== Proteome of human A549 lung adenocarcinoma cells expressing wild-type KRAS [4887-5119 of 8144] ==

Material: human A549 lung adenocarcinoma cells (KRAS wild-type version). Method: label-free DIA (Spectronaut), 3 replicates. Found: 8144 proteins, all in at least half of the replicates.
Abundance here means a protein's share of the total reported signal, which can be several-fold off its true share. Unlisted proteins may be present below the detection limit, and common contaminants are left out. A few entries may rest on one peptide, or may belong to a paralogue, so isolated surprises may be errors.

• MORC family CW-type zinc finger protein 3 (MORC3) [Q14149] [16 ppm]
• Monocarboxylate transporter 4 (SLC16A3) [O15427] [16 ppm]
• p53 apoptosis effector related to PMP-22 (PERP) [Q96FX8] [16 ppm]
• Histone-lysine N-methyltransferase 2C (KMT2C) [Q8NEZ4] [16 ppm]
• Cytosolic iron-sulfur assembly component 3 (CIAO3) [Q9H6Q4] [16 ppm]
• Programmed cell death protein 2 (PDCD2) [Q16342] [16 ppm]
• Rap1 GTPase-activating protein 1 (RAP1GAP) [P47736] [16 ppm]
• DISP complex protein LRCH3 (LRCH3) [Q96II8] [16 ppm]
• GRIP and coiled-coil domain-containing protein 1 (GCC1) [Q96CN9] [16 ppm]
• Unconventional myosin-Vc (MYO5C) [Q9NQX4] [16 ppm]
• Ran-binding protein 9 (RANBP9) [Q96S59] [16 ppm]
• Serine-protein kinase ATM (ATM) [Q13315] [16 ppm]
• Dehydrogenase/reductase SDR family member 1 (DHRS1) [Q96LJ7] [16 ppm]
• Seipin (BSCL2) [Q96G97] [16 ppm]
• Protein CLN8 (CLN8) [Q9UBY8] [16 ppm]
• Oxysterol-binding protein-related protein 1 (OSBPL1A) [Q9BXW6] [16 ppm]
• ADP-ribosylation factor-like protein 5B (ARL5B) [Q96KC2] [16 ppm]
• Serine/arginine-rich splicing factor 9 (SRSF9) [Q13242] [16 ppm]
• SLAIN motif-containing protein 2 (SLAIN2) [Q9P270] [16 ppm]
• Dedicator of cytokinesis protein 9 (DOCK9) [Q9BZ29] [16 ppm]
• Neuroguidin (NGDN) [Q8NEJ9] [16 ppm]
• Growth factor receptor-bound protein 2 (GRB2) [P62993] [16 ppm]
• Phosphatidylethanolamine N-methyltransferase (PEMT) [Q9UBM1] [16 ppm]
• Ras-related C3 botulinum toxin substrate 3 (RAC3) [P60763] [16 ppm]
• TBC1 domain family member 20 (TBC1D20) [Q96BZ9] [16 ppm]
• EKC/KEOPS complex subunit GON7 (GON7) [Q9BXV9] [16 ppm]
• Tetratricopeptide repeat protein 28 (TTC28) [Q96AY4] [16 ppm]
• A-kinase anchor protein 8 (AKAP8) [O43823] [16 ppm]
• G patch domain-containing protein 11 (GPATCH11) [Q8N954] [16 ppm]
• Selenoprotein H (SELENOH) [Q8IZQ5] [16 ppm]
• DNA-directed RNA polymerase II subunit RPB4 (POLR2D) [O15514] [16 ppm]
• Probable helicase with zinc finger domain (HELZ) [P42694] [16 ppm]
• Transcription termination factor 2 (TTF2) [Q9UNY4] [16 ppm]
• FK506-binding protein-like (FKBPL) [Q9UIM3] [16 ppm]
• Disks large-associated protein 4 (DLGAP4) [Q9Y2H0] [16 ppm]
• Prenylcysteine oxidase 1-like (PCYOX1L) [Q8NBM8] [16 ppm]
• Inactive rhomboid protein 2 (RHBDF2) [Q6PJF5] [16 ppm]
• Coiled-coil domain-containing protein 9 (CCDC9) [Q9Y3X0] [16 ppm]
• Bile acid-CoA:amino acid N-acyltransferase (BAAT) [Q14032] [16 ppm]
• Guanine nucleotide exchange factor subunit RIC1 (RIC1) [Q4ADV7] [16 ppm]
• RAB6A-GEF complex partner protein 2 (RGP1) [Q92546] [16 ppm]
• Receptor for retinol uptake STRA6 (STRA6) [Q9BX79] [16 ppm]
• Dolichyl pyrophosphate Man9GlcNAc2 alpha-1,3-glucosyltransferase (ALG6) [Q9Y672] [16 ppm]
• Adhesion G-protein coupled receptor G1 (ADGRG1) [Q9Y653] [16 ppm]
• Solute carrier family 15 member 4 (SLC15A4) [Q8N697] [16 ppm]
• Protein-S-isoprenylcysteine O-methyltransferase (ICMT) [O60725] [16 ppm]
• E3 ubiquitin-protein ligase MARCHF6 (MARCHF6) [O60337] [16 ppm]
• Putative heat shock protein HSP 90-alpha A5 (HSP90AA5P) [Q58FG0] [15 ppm]
• FAST kinase domain-containing protein 3, mitochondrial (FASTKD3) [Q14CZ7] [15 ppm]
• BLOC-2 complex member HPS3 (HPS3) [Q969F9] [15 ppm]
• Protein phosphatase 1 regulatory subunit 35 (PPP1R35) [Q8TAP8] [15 ppm]
• Kinesin-like protein KIF14 (KIF14) [Q15058] [15 ppm]
• Tumor necrosis factor receptor superfamily member 1A (TNFRSF1A) [P19438] [15 ppm]
• Mitochondrial ubiquitin ligase activator of NFKB 1 (MUL1) [Q969V5] [15 ppm]
• Casein kinase I isoform gamma-3 (CSNK1G3) [Q9Y6M4] [15 ppm]
• Non-structural maintenance of chromosomes element 3 homolog (NSMCE3) [Q96MG7] [15 ppm]
• MRPS36 [15 ppm]
• E3 SUMO-protein ligase PIAS1 (PIAS1) [O75925] [15 ppm]
• Peroxisomal membrane protein PMP34 (SLC25A17) [O43808] [15 ppm]
• Phosphatidylinositol 4-kinase beta (PI4KB) [Q9UBF8] [15 ppm]
• Kinesin-associated protein 3 (KIFAP3) [Q92845] [15 ppm]
• Cytoplasmic FMR1-interacting protein 2 (CYFIP2) [Q96F07] [15 ppm]
• Ganglioside GM2 activator (GM2A) [P17900] [15 ppm]
• Tyrosine-protein phosphatase non-receptor type 6 (PTPN6) [P29350] [15 ppm]
• Large ribosomal subunit protein mL54 (MRPL54) [Q6P161] [15 ppm]
• COX assembly mitochondrial protein homolog (CMC1) [Q7Z7K0] [15 ppm]
• tRNA N6-adenosine threonylcarbamoyltransferase, mitochondrial (OSGEPL1) [Q9H4B0] [15 ppm]
• Colorectal mutant cancer protein (MCC) [P23508] [15 ppm]
• Cytochrome b5 reductase 4 (CYB5R4) [Q7L1T6] [15 ppm]
• tRNA wybutosine-synthesizing protein 5 (TYW5) [A2RUC4] [15 ppm]
• Ephexin-1 (NGEF) [Q8N5V2] [15 ppm]
• Dol-P-Glc:Glc(2)Man(9)GlcNAc(2)-PP-Dol alpha-1,2-glucosyltransferase (ALG10) [Q5BKT4] [15 ppm]
• Microtubule-associated serine/threonine-protein kinase 2 (MAST2) [Q6P0Q8] [15 ppm]
• Nuclear transcription factor Y subunit beta (NFYB) [P25208] [15 ppm]
• Leucine-rich repeat-containing protein 31 (LRRC31) [Q6UY01] [15 ppm]
• Titin (TTN) [Q8WZ42] [15 ppm]
• Sorting nexin-15 (SNX15) [Q9NRS6] [15 ppm]
• Reticulophagy regulator 2 (RETREG2) [Q8NC44] [15 ppm]
• Histone-lysine N-methyltransferase SETDB1 (SETDB1) [Q15047] [15 ppm]
• 2'-5'-oligoadenylate synthase 2 (OAS2) [P29728] [15 ppm]
• Ras and Rab interactor 1 (RIN1) [Q13671] [15 ppm]
• EKC/KEOPS complex subunit TPRKB (TPRKB) [Q9Y3C4] [15 ppm]
• Dolichol kinase (DOLK) [Q9UPQ8] [15 ppm]
• DNA-directed RNA polymerase II subunit RPB7 (POLR2G) [P62487] [15 ppm]
• Mediator of RNA polymerase II transcription subunit 13-like (MED13L) [Q71F56] [15 ppm]
• Transcription and mRNA export factor ENY2 (ENY2) [Q9NPA8] [15 ppm]
• Dymeclin (DYM) [Q7RTS9] [15 ppm]
• Antiviral innate immune response receptor RIG-I (RIGI) [O95786] [15 ppm]
• Sodium-coupled neutral amino acid transporter 7 (SLC38A7) [Q9NVC3] [15 ppm]
• S1 RNA-binding domain-containing protein 1 (SRBD1) [Q8N5C6] [15 ppm]
• CCR4-NOT transcription complex subunit 11 (CNOT11) [Q9UKZ1] [15 ppm]
• Cyclin-T1 (CCNT1) [O60563] [15 ppm]
• Alpha-2-macroglobulin receptor-associated protein (LRPAP1) [P30533] [15 ppm]
• Probable RNA-binding protein EIF1AD (EIF1AD) [Q8N9N8] [15 ppm]
• Zinc finger protein AEBP2 (AEBP2) [Q6ZN18] [15 ppm]
• RNA-binding motif, single-stranded-interacting protein 2 (RBMS2) [Q15434] [15 ppm]
• Cadherin-1 (CDH1) [P12830] [15 ppm]
• Serine/threonine-protein kinase ULK3 (ULK3) [Q6PHR2] [15 ppm]
• Guanine nucleotide-binding protein subunit beta-4 (GNB4) [Q9HAV0] [15 ppm]
• H(+)/Cl(-) exchange transporter 3 (CLCN3) [P51790] [15 ppm]
• WD repeat and coiled-coil-containing protein (WDCP) [Q9H6R7] [15 ppm]
• Trafficking protein particle complex subunit 6B (TRAPPC6B) [Q86SZ2] [15 ppm]
• HAUS augmin-like complex subunit 8 (HAUS8) [Q9BT25] [15 ppm]
• DNA-binding protein REPIN1 (REPIN1) [Q9BWE0] [15 ppm]
• E3 ubiquitin-protein ligase SHPRH (SHPRH) [Q149N8] [15 ppm]
• Arginine and glutamate-rich protein 1 (ARGLU1) [Q9NWB6] [15 ppm]
• Solute carrier family 35 member B1 (SLC35B1) [P78383] [15 ppm]
• Solute carrier family 23 member 2 (SLC23A2) [Q9UGH3] [15 ppm]
• Proteasome subunit beta type-8 (PSMB8) [P28062] [15 ppm]
• Small ubiquitin-related modifier 3 (SUMO3) [P55854] [15 ppm]
• Cyclin-Y (CCNY) [Q8ND76] [15 ppm]
• Leucine-rich repeat-containing protein 41 (LRRC41) [Q15345] [15 ppm]
• Zinc finger C3H1 domain-containing protein (ZFC3H1) [O60293] [15 ppm]
• Protein SCO2 homolog, mitochondrial (SCO2) [O43819] [15 ppm]
• Bromodomain-containing protein 2 (BRD2) [P25440] [15 ppm]
• MAP7 domain-containing protein 3 (MAP7D3) [Q8IWC1] [15 ppm]
• p21-activated protein kinase-interacting protein 1 (PAK1IP1) [Q9NWT1] [15 ppm]
• Creatine kinase U-type, mitochondrial (CKMT1A) [P12532] [15 ppm]
• Ubiquitin carboxyl-terminal hydrolase 19 (USP19) [O94966] [15 ppm]
• Protein TMEPAI (PMEPA1) [Q969W9] [15 ppm]
• Histone deacetylase 8 (HDAC8) [Q9BY41] [15 ppm]
• Phospholipid phosphatase 1 (PLPP1) [O14494] [15 ppm]
• F-BAR and double SH3 domains protein 1 (FCHSD1) [Q86WN1] [15 ppm]
• N(6)-adenosine-methyltransferase non-catalytic subunit METTL14 (METTL14) [Q9HCE5] [15 ppm]
• Histone-lysine N-methyltransferase SETD1A (SETD1A) [O15047] [15 ppm]
• Mitochondrial assembly of ribosomal large subunit protein 1 (MALSU1) [Q96EH3] [15 ppm]
• Protein unc-13 homolog B (UNC13B) [O14795] [15 ppm]
• Non-histone chromosomal protein HMG-14 (HMGN1) [P05114] [15 ppm]
• Homeobox protein Hox-D12 (HOXD12) [P35452] [15 ppm]
• Zinc finger protein 512 (ZNF512) [Q96ME7] [15 ppm]
• Protein PAXX (PAXX) [Q9BUH6] [15 ppm]
• Bridging integrator 3 (BIN3) [Q9NQY0] [15 ppm]
• Melanophilin (MLPH) [Q9BV36] [15 ppm]
• Spermatid perinuclear RNA-binding protein (STRBP) [Q96SI9] [15 ppm]
• MAP kinase-activating death domain protein (MADD) [Q8WXG6] [15 ppm]
• E3 ubiquitin-protein ligase RNF185 (RNF185) [Q96GF1] [15 ppm]
• Contactin-associated protein 1 (CNTNAP1) [P78357] [15 ppm]
• General transcription factor IIH subunit 4 (GTF2H4) [Q92759] [15 ppm]
• COMM domain-containing protein 6 (COMMD6) [Q7Z4G1] [15 ppm]
• Glutathione S-transferase C-terminal domain-containing protein (GSTCD) [Q8NEC7] [15 ppm]
• RNA-binding protein 12B (RBM12B) [Q8IXT5] [15 ppm]
• Cleavage and polyadenylation specificity factor subunit 4 (CPSF4) [O95639] [15 ppm]
• LysM and putative peptidoglycan-binding domain-containing protein 2 (LYSMD2) [Q8IV50] [15 ppm]
• KN motif and ankyrin repeat domain-containing protein 1 (KANK1) [Q14678] [15 ppm]
• Sin3 histone deacetylase corepressor complex component SDS3 (SUDS3) [Q9H7L9] [15 ppm]
• Pre-mRNA cleavage complex 2 protein Pcf11 (PCF11) [O94913] [15 ppm]
• Tyrosine-protein kinase FRK (FRK) [P42685] [15 ppm]
• Glycosyltransferase 8 domain-containing protein 1 (GLT8D1) [Q68CQ7] [15 ppm]
• Alpha-endosulfine (ENSA) [O43768] [15 ppm]
• Mitogen-activated protein kinase kinase kinase kinase 5 (MAP4K5) [Q9Y4K4] [15 ppm]
• G2/mitotic-specific cyclin-B2 (CCNB2) [O95067] [15 ppm]
• Protein mono-ADP-ribosyltransferase PARP12 (PARP12) [Q9H0J9] [15 ppm]
• Proteasome subunit beta type-9 (PSMB9) [P28065] [15 ppm]
• TIMELESS-interacting protein (TIPIN) [Q9BVW5] [15 ppm]
• GON-4-like protein (GON4L) [Q3T8J9] [15 ppm]
• RNA polymerase I-specific transcription initiation factor RRN3 (RRN3) [Q9NYV6] [15 ppm]
• Ubiquinone biosynthesis protein COQ9, mitochondrial (COQ9) [O75208] [15 ppm]
• Zinc finger protein 609 (ZNF609) [O15014] [15 ppm]
• Autophagy-related protein 2 homolog B (ATG2B) [Q96BY7] [15 ppm]
• Serine/threonine-protein kinase Chk1 (CHEK1) [O14757] [15 ppm]
• PHD and RING finger domain-containing protein 1 (PHRF1) [Q9P1Y6] [15 ppm]
• Distal membrane-arm assembly complex protein 1 (DMAC1) [Q96GE9] [15 ppm]
• eIF-2-alpha kinase GCN2 (EIF2AK4) [Q9P2K8] [15 ppm]
• E3 ubiquitin-protein ligase DTX3L (DTX3L) [Q8TDB6] [15 ppm]
• Zinc transporter 6 (SLC30A6) [Q6NXT4] [15 ppm]
• Calcium and integrin-binding protein 1 (CIB1) [Q99828] [15 ppm]
• Zinc finger MYM-type protein 2 (ZMYM2) [Q9UBW7] [15 ppm]
• Methylthioribulose-1-phosphate dehydratase (APIP) [Q96GX9] [15 ppm]
• StAR-related lipid transfer protein 13 (STARD13) [Q9Y3M8] [15 ppm]
• Heat shock 70 kDa protein 6 (HSPA6) [P17066] [15 ppm]
• Acyl-coenzyme A thioesterase 2, mitochondrial (ACOT2) [P49753] [15 ppm]
• Carnitine O-palmitoyltransferase 2, mitochondrial (CPT2) [P23786] [15 ppm]
• N-myc-interactor (NMI) [Q13287] [15 ppm]
• R3H and coiled-coil domain-containing protein 1 (R3HCC1) [Q9Y3T6] [15 ppm]
• Nocturnin (NOCT) [Q9UK39] [15 ppm]
• E3 ubiquitin-protein ligase synoviolin (SYVN1) [Q86TM6] [15 ppm]
• Riboflavin kinase (RFK) [Q969G6] [15 ppm]
• Histone acetyltransferase p300 (EP300) [Q09472] [15 ppm]
• Phosphorylase b kinase regulatory subunit alpha, liver isoform (PHKA2) [P46019] [15 ppm]
• Endonuclease G, mitochondrial (ENDOG) [Q14249] [15 ppm]
• Protein O-glucosyltransferase 2 (POGLUT2) [Q6UW63] [15 ppm]
• Atypical kinase COQ8A, mitochondrial (COQ8A) [Q8NI60] [15 ppm]
• Synaptojanin-2 (SYNJ2) [O15056] [14 ppm]
• Tubulin beta-2B chain (TUBB2B) [Q9BVA1] [14 ppm]
• Organic cation/carnitine transporter 2 (SLC22A5) [O76082] [14 ppm]
• Ankyrin repeat domain-containing protein 50 (ANKRD50) [Q9ULJ7] [14 ppm]
• Septin-6 (SEPTIN6) [Q14141] [14 ppm]
• Dr1-associated corepressor (DRAP1) [Q14919] [14 ppm]
• Girdin (CCDC88A) [Q3V6T2] [14 ppm]
• Pre-mRNA-splicing factor CWC25 homolog (CWC25) [Q9NXE8] [14 ppm]
• Telomeric repeat-binding factor 2 (TERF2) [Q15554] [14 ppm]
• Glypican-6 (GPC6) [Q9Y625] [14 ppm]
• Integrator complex subunit 8 (INTS8) [Q75QN2] [14 ppm]
• Astrocytic phosphoprotein PEA-15 (PEA15) [Q15121] [14 ppm]
• Serpin B8 (SERPINB8) [P50452] [14 ppm]
• DDB1- and CUL4-associated factor 6 (DCAF6) [Q58WW2] [14 ppm]
• RING finger protein 214 (RNF214) [Q8ND24] [14 ppm]
• Ribosomal protein S6 kinase alpha-5 (RPS6KA5) [O75582] [14 ppm]
• Trimethyllysine dioxygenase, mitochondrial (TMLHE) [Q9NVH6] [14 ppm]
• Probable ATP-dependent RNA helicase DDX59 (DDX59) [Q5T1V6] [14 ppm]
• Mitogen-activated protein kinase kinase kinase 4 (MAP3K4) [Q9Y6R4] [14 ppm]
• DNA-directed RNA polymerase III subunit RPC7 (POLR3G) [O15318] [14 ppm]
• Methenyltetrahydrofolate synthase domain-containing protein (MTHFSD) [Q2M296] [14 ppm]
• Granule associated Rac and RHOG effector protein 1 (GARRE1) [O15063] [14 ppm]
• 3-oxoacyl-[acyl-carrier-protein] reductase (CBR4) [Q8N4T8] [14 ppm]
• Protein S100-A3 (S100A3) [P33764] [14 ppm]
• Charged multivesicular body protein 4c (CHMP4C) [Q96CF2] [14 ppm]
• Rab9 effector protein with kelch motifs (RABEPK) [Q7Z6M1] [14 ppm]
• Kinesin-like protein KIF16B (KIF16B) [Q96L93] [14 ppm]
• Biotin--protein ligase (HLCS) [P50747] [14 ppm]
• Protein-lysine N-methyltransferase SMYD4 (SMYD4) [Q8IYR2] [14 ppm]
• IQ motif and SEC7 domain-containing protein 1 (IQSEC1) [Q6DN90] [14 ppm]
• Ankyrin repeat domain-containing protein 27 (ANKRD27) [Q96NW4] [14 ppm]
• E3 ubiquitin-protein ligase RNF167 (RNF167) [Q9H6Y7] [14 ppm]
• Elongator complex protein 4 (ELP4) [Q96EB1] [14 ppm]
• TLC domain-containing protein 3A (TLCD3A) [Q8TBR7] [14 ppm]
• Histone deacetylase complex subunit SAP130 (SAP130) [Q9H0E3] [14 ppm]
• DNA-directed RNA polymerase III subunit RPC2 (POLR3B) [Q9NW08] [14 ppm]
• FLYWCH family member 2 (FLYWCH2) [Q96CP2] [14 ppm]
• Probable E3 ubiquitin-protein ligase TRIML2 (TRIML2) [Q8N7C3] [14 ppm]
• Beta-arrestin-1 (ARRB1) [P49407] [14 ppm]
• GPI ethanolamine phosphate transferase 2, catalytic subunit (PIGG) [Q5H8A4] [14 ppm]
• Constitutive coactivator of peroxisome proliferator-activated receptor gamma (FAM120B) [Q96EK7] [14 ppm]
• ATPase MORC2 (MORC2) [Q9Y6X9] [14 ppm]
• Peroxisomal leader peptide-processing protease (TYSND1) [Q2T9J0] [14 ppm]
• ATP synthase peripheral stalk subunit F6, mitochondrial (ATP5PF) [P18859] [14 ppm]
• Myeloid differentiation primary response protein MyD88 (MYD88) [Q99836] [14 ppm]
• Y+L amino acid transporter 2 (SLC7A6) [Q92536] [14 ppm]
• Mediator of DNA damage checkpoint protein 1 (MDC1) [Q14676] [14 ppm]
• F-box/WD repeat-containing protein 11 (FBXW11) [Q9UKB1] [14 ppm]
• Transmembrane protein 161A (TMEM161A) [Q9NX61] [14 ppm]
• DIS3-like exonuclease 1 (DIS3L) [Q8TF46] [14 ppm]
• Protein disulfide isomerase CRELD1 (CRELD1) [Q96HD1] [14 ppm]